**A0A287GW56 Pyruvate dehydrogenase E1 component subunit alpha in Hordeum vulgare**

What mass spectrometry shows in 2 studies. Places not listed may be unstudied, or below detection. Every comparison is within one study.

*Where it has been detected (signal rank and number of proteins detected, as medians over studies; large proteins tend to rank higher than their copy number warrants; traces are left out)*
- shoot | #420 of 1800 (1 study)
- root | #560 of 1900 (1 study)
- root tip | #1900 of 3900 (1 study)

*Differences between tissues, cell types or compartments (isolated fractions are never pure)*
- shoot vs root, untreated — Hordeum vulgare — 1.7× higher (n=3)